# Free fatty acids in cecal content of Tritrichomonas musculis-colonized C57BL/6 mice

Wild-type C57BL/6 mice on a chow diet were colonized with the commensal gut protozoan Tritrichomonas musculis for 7 days, after which cecal contents were collected. Free fatty acids were extracted, methylated and measured by targeted GC-MS. The work tested whether the protozoan releases free arachidonic acid into the gut lumen, a signal the authors link to stronger mucosal IgA responses.

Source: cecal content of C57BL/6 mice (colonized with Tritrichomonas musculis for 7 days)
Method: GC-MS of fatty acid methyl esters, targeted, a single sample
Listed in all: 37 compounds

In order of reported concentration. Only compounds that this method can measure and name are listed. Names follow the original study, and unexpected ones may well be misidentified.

Palmitic acid
Linoleic acid
Stearic acid
Vaccenic acid
Oleic acid
Arachidonic acid
Behenic acid
Docosahexaenoic acid
Arachidic acid
Lignoceric acid
Pentadecanoic acid
Gondoic acid
FA 18:3
Palmitoleic acid
Dihomo-gamma-linolenic acid
Heptadecanoic acid
Erucic acid
Myristic acid
Nervonic acid
Tricosanoic acid
Myristoleic acid
Eicosapentaenoic acid
Heneicosanoic acid
Adrenic acid
Eicosadienoic acid
Docosapentaenoic acid
Lauric acid
Nonadecenoic acid
FA 15:1
Brassidic acid
Tridecanoic acid
gamma-Linolenic acid
Eicosenoic acid
Decanoic acid
FA 17:1
Octanoic acid
Linoelaidic acid

Palmitic, linoleic, stearic, vaccenic and oleic acids dominate, followed by arachidonic acid and then behenic and docosahexaenoic acids. The cecal content contains the protozoan cells themselves along with bacteria and diet residue, so the profile reflects all of these sources together.